== Uncharacterized protein (LOC100799569) in Glycine max ==

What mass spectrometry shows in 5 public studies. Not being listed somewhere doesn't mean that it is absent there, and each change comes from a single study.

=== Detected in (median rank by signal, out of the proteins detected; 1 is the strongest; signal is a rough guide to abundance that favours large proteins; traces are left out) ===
seed; no. 850 of 3500 (1 study)
alternative protein food; no. 1300 of 4300 (1 study)
root; no. 1700 of 5500 (1 study)
radicle; no. 1600 of 3100 (1 study)
leaf; no. 2500 of 7200 (1 study)